Saccharomyces cerevisiae NNR1 (NAD(P)H-hydrate epimerase)

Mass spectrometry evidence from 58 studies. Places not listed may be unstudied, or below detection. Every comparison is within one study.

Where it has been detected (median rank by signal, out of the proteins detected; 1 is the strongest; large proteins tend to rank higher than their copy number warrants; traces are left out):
meiotic cells	#560 of 2600 (1 study)
colonies	#860 of 2500 (1 study)
cultured cells	#1300 of 3100 (48 studies, middle half 890 to 2000)

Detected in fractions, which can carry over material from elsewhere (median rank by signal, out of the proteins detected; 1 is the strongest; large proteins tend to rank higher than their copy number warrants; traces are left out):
cultured cells, vacuoles	#570 of 2100 (1 study)

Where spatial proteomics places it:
cytosol	yeast cells

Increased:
wild-type Saccharomyces cerevisiae cells grown in SCD medium | tunicamycin (4 h) vs untreated | 6.4× (n=4)
wild-type Saccharomyces cerevisiae cells grown in SCD medium | rpn4 deletion vs wild type, both untreated | 2.1× (n=4)
wild-type Saccharomyces cerevisiae cells grown in SCD medium | tunicamycin (4 h) vs untreated, in rpn4 deletion cells | 3.7× (n=4)
soluble fraction of Saccharomyces cerevisiae cultures | 37 °C for 30 min then recovery at 25 °C vs 25 °C | 1.9× (n=3)
soluble fraction of Saccharomyces cerevisiae cultures | 42 °C for 30 min then recovery at 25 °C vs 25 °C | 1.9× (n=3)
Saccharomyces cerevisiae chemostat cultures at dilution rate 0.2 per hour | nitrogen limitation (C/N 50) vs carbon limitation | 1.8× (n=2)
BY4741 yeast cells | NatA knockout vs wild type, both grown on glycerol | 1.5× (n=3)
Saccharomyces cerevisiae cells grown in synthetic complete glucose medium | ups1Δ vs wild type | 2.1× (n=4)
Saccharomyces cerevisiae cells | 42 °C for 60 min vs 25 °C, wild type | 5× (n=3)
Saccharomyces cerevisiae cells | 37 °C for 60 min vs 25 °C, wild type | 6.4× (n=2)
Saccharomyces cerevisiae BY4741 cells | 2 h glycerol at 37°C vs glucose, wild type | 2.9× (n=4)
clarified lysate of Saccharomyces cerevisiae BY4742 cells from log-phase culture | desiccated and rehydrated soluble fraction vs total lysate | 1.6× (n=3)
whole-cell homogenate of Saccharomyces cerevisiae (strain SSY122) cells grown in SCD medium | 8 mM DTT (2 h) vs untreated | 2.4× (n=3)
Saccharomyces cerevisiae cells | ethanol vs glucose as carbon source, wild type | 5.8× (n=4)

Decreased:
Saccharomyces cerevisiae P1 strain colonies grown 4 days on GMA medium | psr1 psr2 double deletion vs wild type | 1.6× (n=3)
Saccharomyces cerevisiae bioethanol strain Ethanol Red grown in anaerobic glucose-limited chemostats | 12 °C vs 30 °C | 3.2× (n=3)
Saccharomyces cerevisiae cells | Hsf1 depletion with Msn2/Msn4 deletion vs wild type, at 37 °C for 60 min | 7.4× (n=2)
Saccharomyces cerevisiae cells | Hsf1 depletion with Msn2/Msn4 deletion vs wild type, at 42 °C for 60 min | 5.9× (n=3)
Saccharomyces cerevisiae cells | 2 h recovery vs YPE growth, wild type | 1.7× (n=3)
Saccharomyces cerevisiae W303-derived yeast cells | pho81 deletion vs wild type, both under phosphate starvation | 1.5× (n=3)
Saccharomyces cerevisiae W303-derived yeast cells | atg13 pho81 double deletion vs wild type, both under phosphate starvation | 1.5× (n=3)
whole cells of Saccharomyces cerevisiae strain BY4741 | oleate vs glucose as carbon source | 2.3× (n=4)

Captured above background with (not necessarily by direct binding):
streptavidin pull-downs of desthiobiotin-labeled proteins from Saccharomyces cerevisiae cells | DestniID-Odc1 proximity labeling vs empty-vector control | quantified only in DestniID-Odc1 (n=3)